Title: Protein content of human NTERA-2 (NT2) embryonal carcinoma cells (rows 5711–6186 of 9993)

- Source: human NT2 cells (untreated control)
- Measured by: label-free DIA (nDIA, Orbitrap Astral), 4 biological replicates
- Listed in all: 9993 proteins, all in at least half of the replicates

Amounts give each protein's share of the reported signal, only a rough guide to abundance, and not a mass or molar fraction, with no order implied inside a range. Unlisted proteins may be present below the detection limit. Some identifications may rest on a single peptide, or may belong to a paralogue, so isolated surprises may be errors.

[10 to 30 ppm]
- ABAT 4-aminobutyrate aminotransferase, mitochondrial
- ABCD1 ATP-binding cassette sub-family D member 1
- ACD Adrenocortical dysplasia protein homolog
- ACOX3 Peroxisomal acyl-coenzyme A oxidase 3
- ACP6 Lysophosphatidic acid phosphatase type 6
- ACSF2 Medium-chain acyl-CoA ligase ACSF2, mitochondrial
- ADPRH ADP-ribosylhydrolase ARH1
- AEBP2 Zinc finger protein AEBP2
- AHR Aryl hydrocarbon receptor
- AIFM2 Ferroptosis suppressor protein 1
- AKT1S1 Proline-rich AKT1 substrate 1
- AKT3 RAC-gamma serine/threonine-protein kinase
- ALDH1A3 Retinaldehyde dehydrogenase 3
- ALKBH7 Alpha-ketoglutarate-dependent dioxygenase alkB homolog 7, mitochondrial
- ANAPC10 Anaphase-promoting complex subunit 10
- ANKRD26 Ankyrin repeat domain-containing protein 26
- ANKRD52 Serine/threonine-protein phosphatase 6 regulatory ankyrin repeat subunit C
- AP3M2 AP-3 complex subunit mu-2
- AP4M1 AP-4 complex subunit mu-1
- APBB1 Amyloid beta precursor protein binding family B member 1
- APBB1IP Amyloid beta A4 precursor protein-binding family B member 1-interacting protein
- APEX2 DNA-(apurinic or apyrimidinic site) endonuclease 2
- APPL2 DCC-interacting protein 13-beta
- ARHGAP18 Rho GTPase-activating protein 18
- ARHGAP29 Rho GTPase-activating protein 29
- ARHGAP32 Rho GTPase-activating protein 32
- ARL6 ADP-ribosylation factor-like protein 6
- ARMC5 Armadillo repeat-containing protein 5
- ARRDC1 Arrestin domain-containing protein 1
- ASAP1 Arf-GAP with SH3 domain, ANK repeat and PH domain-containing protein 1
- ASB6 Ankyrin repeat and SOCS box protein 6
- ATG2A Autophagy-related protein 2 homolog A
- B4GALT7 Beta-1,4-galactosyltransferase 7
- B4GAT1 Beta-1,4-glucuronyltransferase 1
- BACE2 Beta-secretase 2
- BACH1 Transcription regulator protein BACH1
- BBS7 BBSome complex member BBS7
- BCAR3 Breast cancer anti-estrogen resistance protein 3
- BCL7B B-cell CLL/lymphoma 7 protein family member B
- BIN3 Bridging integrator 3
- BIRC5 Baculoviral IAP repeat-containing protein 5
- BLM RecQ-like DNA helicase BLM
- BLTP3B Bridge-like lipid transfer protein family member 3B
- BRCA1 Breast cancer type 1 susceptibility protein
- BRINP1 BMP/retinoic acid-inducible neural-specific protein 1
- BRPF3 Bromodomain and PHD finger-containing protein 3
- C1orf50 Uncharacterized protein C1orf50
- C1RL Complement C1r subcomponent-like protein
- C6orf47 Uncharacterized protein C6orf47
- C8orf82 UPF0598 protein C8orf82
- CACHD1 VWFA and cache domain-containing protein 1
- CACUL1 CDK2-associated and cullin domain-containing protein 1
- CAMLG Guided entry of tail-anchored proteins factor CAMLG
- CARD11 Caspase recruitment domain-containing protein 11
- CBFA2T3 Protein CBFA2T3
- CBX4 E3 SUMO-protein ligase CBX4
- CCDC85C Coiled-coil domain-containing protein 85C
- CCDC88C Protein Daple
- CCM2 Cerebral cavernous malformations 2 protein
- CCND1 G1/S-specific cyclin-D1
- CCND2 G1/S-specific cyclin-D2
- CCNYL1 Cyclin-Y-like protein 1
- CDC25C M-phase inducer phosphatase 3
- CDC42EP1 Cdc42 effector protein 1
- CDC42EP3 Cdc42 effector protein 3
- CDC45 Cell division control protein 45 homolog
- CDC6 Cell division control protein 6 homolog
- CDCA2 Cell division cycle-associated protein 2
- CDKN1C Cyclin-dependent kinase inhibitor 1C
- CDKN2AIPNL CDKN2AIP N-terminal-like protein
- CELSR2 Cadherin EGF LAG seven-pass G-type receptor 2
- CENPM Centromere protein M
- CEP350 Centrosome-associated protein 350
- CEP76 Centrosomal protein of 76 kDa
- CEP97 Centrosomal protein of 97 kDa
- CERS1 Ceramide synthase 1
- CERS4 Ceramide synthase 4
- CFAP36 Cilia- and flagella-associated protein 36
- CHDH Choline dehydrogenase, mitochondrial
- CHEK2 Serine/threonine-protein kinase Chk2
- CHID1 Chitinase domain-containing protein 1
- CHKA Choline kinase alpha
- CHPF2 Chondroitin sulfate glucuronyltransferase
- CIC Protein capicua homolog
- CIZ1 Cip1-interacting zinc finger protein
- CLCN5 H(+)/Cl(-) exchange transporter 5
- CLK2 Dual specificity protein kinase CLK2
- CLN5 Bis(monoacylglycero)phosphate synthase CLN5
- CMIP C-Maf-inducing protein
- CNKSR2 Connector enhancer of kinase suppressor of ras 2
- CNN1 Calponin-1
- CNNM3 Metal transporter CNNM3
- CNOT8 CCR4-NOT transcription complex subunit 8
- COBL Protein cordon-bleu
- COBLL1 Cordon-bleu protein-like 1
- COLGALT2 Procollagen galactosyltransferase 2
- COMMD3 COMM domain-containing protein 3
- COPRS Coordinator of PRMT5 and differentiation stimulator
- COQ8B Atypical kinase COQ8B, mitochondrial
- COQ9 Ubiquinone biosynthesis protein COQ9, mitochondrial
- COX15 Heme A synthase COX15
- CREG1 Protein CREG1
- CSNK1G3 Casein kinase I isoform gamma-3
- CTDNEP1 CTD nuclear envelope phosphatase 1
- CTDSP1 Carboxy-terminal domain RNA polymerase II polypeptide A small phosphatase 1
- CTU1 Cytoplasmic tRNA 2-thiolation protein 1
- CTU2 Cytoplasmic tRNA 2-thiolation protein 2
- CWC25 Pre-mRNA-splicing factor CWC25 homolog
- CYP27A1 Sterol 26-hydroxylase, mitochondrial
- DAPK3 Death-associated protein kinase 3
- DAXX Death domain-associated protein 6
- DCAF15 DDB1- and CUL4-associated factor 15
- DCBLD2 Discoidin, CUB and LCCL domain-containing protein 2
- DDHD1 Phospholipase DDHD1
- DEF6 Differentially expressed in FDCP 6 homolog
- DENND1A DENN domain-containing protein 1A
- DENND5B DENN domain-containing protein 5B
- DGKD Diacylglycerol kinase delta
- DHX34 Probable ATP-dependent RNA helicase DHX34
- DIAPH3 Protein diaphanous homolog 3
- DIPK2A Divergent protein kinase domain 2A
- DMXL1 DmX-like protein 1
- DNAJC5 DnaJ homolog subfamily C member 5
- DNLZ DNL-type zinc finger protein
- DOLPP1 Dolichyldiphosphatase 1
- DPCD Protein DPCD
- DSTYK Dual serine/threonine and tyrosine protein kinase
- DTNA Dystrobrevin alpha
- DTX3 Probable E3 ubiquitin-protein ligase DTX3
- DUSP16 Dual specificity protein phosphatase 16
- DYM Dymeclin
- EBAG9 Receptor-binding cancer antigen expressed on SiSo cells
- EDEM3 ER degradation-enhancing alpha-mannosidase-like protein 3
- EEF2K Eukaryotic elongation factor 2 kinase
- ELP4 Elongator complex protein 4
- EMILIN2 EMILIN-2
- ENTPD6 Ectonucleoside triphosphate diphosphohydrolase 6
- EPG5 Ectopic P granules protein 5 homolog
- EPS8 Epidermal growth factor receptor kinase substrate 8
- ERCC6 DNA excision repair protein ERCC-6
- ERF ETS domain-containing transcription factor ERF
- ESPL1 Separin
- ESS2 Splicing factor ESS-2 homolog
- FAM117B Protein FAM117B
- FAM124A Protein FAM124A
- FAM169A Soluble lamin-associated protein of 75 kDa
- FAM210A Protein FAM210A
- FAM83G Protein FAM83G
- FAM86B2/FAM86B1 Putative protein N-methyltransferase FAM86B2
- FARS2 Phenylalanine--tRNA ligase, mitochondrial
- FASTKD1 FAST kinase domain-containing protein 1, mitochondrial
- FBRSL1 Fibrosin-1-like protein
- FBXO21 F-box only protein 21
- FCHO2 F-BAR domain only protein 2
- FCSK L-fucose kinase
- FKBP1B Peptidyl-prolyl cis-trans isomerase FKBP1B
- FMNL3 Formin-like protein 3
- FNDC3A Fibronectin type-III domain-containing protein 3A
- FOXP1 Forkhead box protein P1
- FPGT Fucose-1-phosphate guanylyltransferase
- FRA10AC1 Protein FRA10AC1
- FUT8 Alpha-(1,6)-fucosyltransferase
- FYTTD1 UAP56-interacting factor
- GDPD1 Lysophospholipase D GDPD1
- GET1 Guided entry of tail-anchored proteins factor 1
- GFER FAD-linked sulfhydryl oxidase ALR
- GFOD2 Glucose-fructose oxidoreductase domain-containing protein 2
- GNB4 Guanine nucleotide-binding protein subunit beta-4
- GNPTG N-acetylglucosamine-1-phosphotransferase subunit gamma
- GORASP1 Golgi reassembly-stacking protein 1
- GPATCH11 G patch domain-containing protein 11
- GPD1L Glycerol-3-phosphate dehydrogenase 1-like protein
- GRAMD1A Protein Aster-A
- GSTT1 Glutathione S-transferase theta-1
- GTPBP6 Putative GTP-binding protein 6
- H3-3A Histone H3.3
- H6PD GDH/6PGL endoplasmic bifunctional protein
- HAUS1 HAUS augmin-like complex subunit 1
- HDAC8 Histone deacetylase 8
- HEATR5A HEAT repeat-containing protein 5A
- HGSNAT Heparan-alpha-glucosaminide N-acetyltransferase
- HIRIP3 HIRA-interacting protein 3
- HPS3 BLOC-2 complex member HPS3
- HPS5 BLOC-2 complex member HPS5
- HUS1 Checkpoint protein HUS1
- HYCC1 Hyccin
- ICAM1 Intercellular adhesion molecule 1
- IFT81 Intraflagellar transport protein 81 homolog
- IL17RD Interleukin-17 receptor D
- ILRUN Protein ILRUN
- INO80C INO80 complex subunit C
- INPP1 Inositol polyphosphate 1-phosphatase
- IPO13 Importin-13
- IQCB1 IQ calmodulin-binding motif-containing protein 1
- IQSEC1 IQ motif and SEC7 domain-containing protein 1
- IRAK1 Interleukin-1 receptor-associated kinase 1
- IRS1 Insulin receptor substrate 1
- IRS2 Insulin receptor substrate 2
- ISOC2 Isochorismatase domain-containing protein 2
- JAK2 Tyrosine-protein kinase JAK2
- KANSL1 KAT8 regulatory NSL complex subunit 1
- KAT2A Histone acetyltransferase KAT2A
- KBTBD4 Kelch repeat and BTB domain-containing protein 4
- KCTD10 BTB/POZ domain-containing adapter for CUL3-mediated RhoA degradation protein 3
- KCTD3 BTB/POZ domain-containing protein KCTD3
- KDM5B Lysine-specific demethylase 5B
- KDM6A Lysine-specific demethylase 6A
- KHDC4 KH homology domain-containing protein 4
- KIF18B Kinesin-like protein KIF18B
- KLHL42 Kelch-like protein 42
- KLHL9 Kelch-like protein 9
- KRT2 Keratin, type II cytoskeletal 2 epidermal
- L3MBTL2 Lethal(3)malignant brain tumor-like protein 2
- L3MBTL3 Lethal(3)malignant brain tumor-like protein 3
- LAMA1 Laminin subunit alpha-1
- LAMC3 Laminin subunit gamma-3
- LENG8 Leukocyte receptor cluster member 8
- LGALS3BP Galectin-3-binding protein
- LHPP Phospholysine phosphohistidine inorganic pyrophosphate phosphatase
- LIN9 Protein lin-9 homolog
- LMBR1 Limb region 1 protein homolog
- LMF2 Lipase maturation factor 2
- LPGAT1 Acyl-CoA:lysophosphatidylglycerol acyltransferase 1
- LRRC14 Leucine-rich repeat-containing protein 14
- LTBP1 Latent-transforming growth factor beta-binding protein 1
- MAPK7 Mitogen-activated protein kinase 7
- MAPKAPK5 MAP kinase-activated protein kinase 5
- MARCHF5 E3 ubiquitin-protein ligase MARCHF5
- MARS2 Methionine--tRNA ligase, mitochondrial
- MBIP MAP3K12-binding inhibitory protein 1
- MCUR1 Mitochondrial calcium uniporter regulator 1
- MED19 Mediator of RNA polymerase II transcription subunit 19
- MEF2D Myocyte-specific enhancer factor 2D
- METTL14 N(6)-adenosine-methyltransferase non-catalytic subunit METTL14
- METTL15 12S rRNA N(4)-cytidine methyltransferase METTL15
- MEX3D RNA-binding protein MEX3D
- MIB1 E3 ubiquitin-protein ligase MIB1
- MICAL3 [F-actin]-monooxygenase MICAL3
- MICU2 Calcium uptake protein 2, mitochondrial
- MINK1 Misshapen-like kinase 1
- MIS12 Protein MIS12 homolog
- MLLT1 Protein ENL
- MLST8 Target of rapamycin complex subunit LST8
- MMP15 Matrix metalloproteinase-15
- MPV17L2 Mpv17-like protein 2
- MT-CO1 Cytochrome c oxidase subunit 1
- MTCL1 Microtubule cross-linking factor 1
- MTF2 Metal-response element-binding transcription factor 2
- MTHFSD Methenyltetrahydrofolate synthase domain-containing protein
- MTX3 Metaxin-3
- MYBPC2 Myosin-binding protein C, fast-type
- MYLK Myosin light chain kinase, smooth muscle
- NAGA Alpha-N-acetylgalactosaminidase
- NBEAL2 Neurobeachin-like protein 2
- NBR1 Next to BRCA1 gene 1 protein
- NCS1 Neuronal calcium sensor 1
- NDUFAF1 Complex I intermediate-associated protein 30, mitochondrial
- NDUFAF5 Arginine-hydroxylase NDUFAF5, mitochondrial
- NEK3 Serine/threonine-protein kinase Nek3
- NEO1 Neogenin
- NET1 Neuroepithelial cell-transforming gene 1 protein
- NFKBIA NF-kappa-B inhibitor alpha
- NFX1 Transcriptional repressor NF-X1
- NHEJ1 Non-homologous end-joining factor 1
- NHERF2 Na(+)/H(+) exchange regulatory cofactor NHE-RF2
- NID1 Nidogen-1
- NOL12 Nucleolar protein 12
- NOMO1 BOS complex subunit NOMO1
- NOPCHAP1 NOP protein chaperone 1
- NOTCH1 Neurogenic locus notch homolog protein 1
- NSMCE2 E3 SUMO-protein ligase NSE2
- NSUN6 tRNA (cytosine(72)-C(5))-methyltransferase NSUN6
- OFD1 Centriole and centriolar satellite protein OFD1
- OMA1 Metalloendopeptidase OMA1, mitochondrial
- OPA3 Optic atrophy 3 protein
- OSBPL2 Oxysterol-binding protein-related protein 2
- OVOL2 Transcription factor Ovo-like 2
- PAN2 PAN2-PAN3 deadenylation complex catalytic subunit PAN2
- PANX1 Pannexin-1
- PARL Presenilin-associated rhomboid-like protein, mitochondrial
- PARP2 Poly [ADP-ribose] polymerase 2
- PCGF6 Polycomb group RING finger protein 6
- PCMTD2 Protein-L-isoaspartate O-methyltransferase domain-containing protein 2
- PDF Peptide deformylase, mitochondrial
- PDGFRA Platelet-derived growth factor receptor alpha
- PEX16 Peroxisomal membrane protein PEX16
- PGAP4 GPI-N-acetylgalactosamine transferase PGAP4
- PHC1 Polyhomeotic-like protein 1
- PHF10 PHD finger protein 10
- PHYHD1 Phytanoyl-CoA dioxygenase domain-containing protein 1
- PIBF1 Progesterone-induced-blocking factor 1
- PIGO GPI ethanolamine phosphate transferase 3, catalytic subunit
- PKMYT1 Membrane-associated tyrosine- and threonine-specific cdc2-inhibitory kinase
- PLAU Urokinase-type plasminogen activator
- PLCD3 1-phosphatidylinositol 4,5-bisphosphate phosphodiesterase delta-3
- PLEKHA6 Pleckstrin homology domain-containing family A member 6
- PLXNB3 Plexin-B3
- PLXND1 Plexin-D1
- POLE2 DNA polymerase epsilon subunit 2
- PPM1H Protein phosphatase 1H
- PPM1L Protein phosphatase 1L
- PPP1R12C Protein phosphatase 1 regulatory subunit 12C
- PPP1R13L RelA-associated inhibitor
- PPP2R3A Serine/threonine-protein phosphatase 2A regulatory subunit B'' subunit alpha
- PPT2 Lysosomal thioesterase PPT2
- PRDM10 PR domain zinc finger protein 10
- PRDM14 PR domain zinc finger protein 14
- PRKRIP1 PRKR-interacting protein 1
- PRNP Major prion protein
- PROM1 Prominin-1
- PRR11 Proline-rich protein 11
- PRRG1 Transmembrane gamma-carboxyglutamic acid protein 1
- PSMG4 Proteasome assembly chaperone 4
- PTDSS2 Phosphatidylserine synthase 2
- PTEN Phosphatidylinositol 3,4,5-trisphosphate 3-phosphatase and dual-specificity protein phosphatase PTEN
- PTPN13 Tyrosine-protein phosphatase non-receptor type 13
- PTPN6 Tyrosine-protein phosphatase non-receptor type 6
- PTPRD Receptor-type tyrosine-protein phosphatase delta
- PTPRJ Receptor-type tyrosine-protein phosphatase eta
- PTRH1 Peptidyl-tRNA hydrolase
- PWWP2A PWWP domain-containing protein 2A
- PXK PX domain-containing protein kinase-like protein
- RAB11FIP4 Rab11 family-interacting protein 4
- RAC3 Ras-related C3 botulinum toxin substrate 3
- RAD17 Cell cycle checkpoint protein RAD17
- RAD51 DNA repair protein RAD51 homolog 1
- RAD54B DNA repair and recombination protein RAD54B
- RALGAPA1 Ral GTPase-activating protein subunit alpha-1
- RALGPS2 Ras-specific guanine nucleotide-releasing factor RalGPS2
- RAPGEF1 Rap guanine nucleotide exchange factor 1
- RB1CC1 RB1-inducible coiled-coil protein 1
- RBSN Rabenosyn-5
- RCE1 CAAX prenyl protease 2
- RCSD1 CapZ-interacting protein
- RECQL5 ATP-dependent DNA helicase Q5
- RELCH RAB11-binding protein RELCH
- RIN3 Ras and Rab interactor 3
- RNF113A E3 ubiquitin-protein ligase RNF113A
- RNF123 E3 ubiquitin-protein ligase RNF123
- RNF31 E3 ubiquitin-protein ligase RNF31
- RNF5 E3 ubiquitin-protein ligase RNF5
- ROMO1 Reactive oxygen species modulator 1
- RPAIN RPA-interacting protein
- RPS6KA4 Ribosomal protein S6 kinase alpha-4
- RSBN1 Lysine-specific demethylase 9
- RUFY2 RUN and FYVE domain-containing protein 2
- RUFY3 Protein RUFY3
- RYBP RING1 and YY1-binding protein
- SAMD4B Protein Smaug homolog 2
- SAPCD2 Suppressor APC domain-containing protein 2
- SAV1 Protein salvador homolog 1
- SCAP Sterol regulatory element-binding protein cleavage-activating protein
- SCFD2 Sec1 family domain-containing protein 2
- SCOC Short coiled-coil protein
- SCRN2 Secernin-2
- SDSL Serine dehydratase-like
- SELENOF Selenoprotein F
- SELENOK Selenoprotein K
- SELENOO Protein adenylyltransferase SelO, mitochondrial
- SELENOS Selenoprotein S
- SEMA4B Semaphorin-4B
- SENP1 Sentrin-specific protease 1
- SENP8 Sentrin-specific protease 8
- SERPINE1 Plasminogen activator inhibitor 1
- SETMAR Histone-lysine N-methyltransferase SETMAR
- SGO1 Shugoshin 1
- SH3D19 SH3 domain-containing protein 19
- SHCBP1 SHC SH2 domain-binding protein 1
- SKI Ski oncogene
- SLC12A9 Solute carrier family 12 member 9
- SLC17A5 Sialin
- SLC35E1 Solute carrier family 35 member E1
- SLC39A7 Zinc transporter SLC39A7
- SLC43A3 Equilibrative nucleobase transporter 1
- SLC7A6 Y+L amino acid transporter 2
- SLC9A1 Sodium/hydrogen exchanger 1
- SLC9A2 Sodium/hydrogen exchanger 2
- SMAD5 Mothers against decapentaplegic homolog 5
- SMG6 Telomerase-binding protein EST1A
- SMIM7 Small integral membrane protein 7
- SNX30 Sorting nexin-30
- SOWAHC Ankyrin repeat domain-containing protein SOWAHC
- SOX3 Transcription factor SOX-3
- SP3 Transcription factor Sp3
- SPATA20 Spermatogenesis-associated protein 20
- SPATS2L SPATS2-like protein
- SPG11 Spatacsin
- SPICE1 Spindle and centriole-associated protein 1
- SPNS1 Protein spinster homolog 1
- SPPL2B Signal peptide peptidase-like 2B
- STAMBPL1 AMSH-like protease
- STIL SCL-interrupting locus protein
- SUFU Suppressor of fused homolog
- SYN1 Synapsin-1
- SYNJ1 Synaptojanin-1
- SYT1 Synaptotagmin-1
- SYT6 Synaptotagmin-6
- TAF10 Transcription initiation factor TFIID subunit 10
- TAF12 Transcription initiation factor TFIID subunit 12
- TAF3 Transcription initiation factor TFIID subunit 3
- TAF7 Transcription initiation factor TFIID subunit 7
- TAOK2 Serine/threonine-protein kinase TAO2
- TASOR2 Protein TASOR 2
- TBC1D2 TBC1 domain family member 2A
- TDRD3 Tudor domain-containing protein 3
- TERF1 Telomeric repeat-binding factor 1
- TEX261 Protein TEX261
- TFE3 Transcription factor E3
- TGFBR1 TGF-beta receptor type-1
- TGFBRAP1 Transforming growth factor-beta receptor-associated protein 1
- THAP12 52 kDa repressor of the inhibitor of the protein kinase
- TIMP3 Metalloproteinase inhibitor 3
- TLE5 TLE family member 5
- TLK1 Serine/threonine-protein kinase tousled-like 1
- TMEM115 Transmembrane protein 115
- TMEM126B Complex I assembly factor TMEM126B, mitochondrial
- TMEM192 Transmembrane protein 192
- TMEM254 Transmembrane protein 254
- TMEM63A Mechanosensitive cation channel TMEM63A
- TMEM68 DGAT1/2-independent enzyme synthesizing storage lipids
- TOP3A DNA topoisomerase 3-alpha
- TOPBP1 DNA topoisomerase 2-binding protein 1
- TOX4 TOX high mobility group box family member 4
- TP53 Cellular tumor antigen p53
- TPBG Trophoblast glycoprotein
- TPRG1L Tumor protein p63-regulated gene 1-like protein
- TPRN Taperin
- TRAPPC2/TRAPPC2B Trafficking protein particle complex subunit 2
- TRAPPC6B Trafficking protein particle complex subunit 6B
- TRIM3 Tripartite motif-containing protein 3
- TRMT13 tRNA:m(4)X modification enzyme TRM13 homolog
- TRMT61B tRNA (adenine(58)-N(1))-methyltransferase, mitochondrial
- TRMU Mitochondrial tRNA-specific 2-thiouridylase 1
- TRPC4AP Short transient receptor potential channel 4-associated protein
- TRPM4 Transient receptor potential cation channel subfamily M member 4
- TSC1 Hamartin
- TTC13 Tetratricopeptide repeat protein 13
- TTC5 Tetratricopeptide repeat protein 5
- TUSC2 Tumor suppressor candidate 2
- TYW1 S-adenosyl-L-methionine-dependent tRNA 4-demethylwyosine synthase TYW1
- TYW3 tRNA wybutosine-synthesizing protein 3 homolog
- UBN2 Ubinuclein-2
- UQCRH Cytochrome b-c1 complex subunit 6, mitochondrial
- USP16 Ubiquitin carboxyl-terminal hydrolase 16
- UXS1 UDP-glucuronic acid decarboxylase 1
- VANGL1 Vang-like protein 1
- VGLL4 Transcription cofactor vestigial-like protein 4
- VIL1 Villin-1
- VPS8 Vacuolar protein sorting-associated protein 8 homolog
- WASF1 Actin-binding protein WASF1
- WDFY3 WD repeat and FYVE domain-containing protein 3
- WDR37 WD repeat-containing protein 37
- WDR45 WD repeat domain phosphoinositide-interacting protein 4
- WDR5B WD repeat-containing protein 5B
- WNK2 Serine/threonine-protein kinase WNK2
- WWP2 NEDD4-like E3 ubiquitin-protein ligase WWP2
- WWTR1 WW domain-containing transcription regulator protein 1
- XIAP E3 ubiquitin-protein ligase XIAP
- ZBTB11 Zinc finger and BTB domain-containing protein 11
- ZBTB40 Zinc finger and BTB domain-containing protein 40
- ZC2HC1A Zinc finger C2HC domain-containing protein 1A
- ZDHHC5 Palmitoyltransferase ZDHHC5
- ZFAND6 AN1-type zinc finger protein 6
- ZFYVE1 Zinc finger FYVE domain-containing protein 1
- ZIC2 Zinc finger protein ZIC 2
- ZNF143 Zinc finger protein 143
- ZNF148 Zinc finger protein 148
- ZNF292 Zinc finger protein 292
- ZNF350 Zinc finger protein 350
- ZNF362 Zinc finger protein 362
- ZNF629 Zinc finger protein 629
- ZNF644 Zinc finger protein 644
- ZNF691 Zinc finger protein 691
- ZNF787 Zinc finger protein 787
- ZNF92 Zinc finger protein 92
- ZWINT Outer kinetochore KNL1 complex subunit ZWINT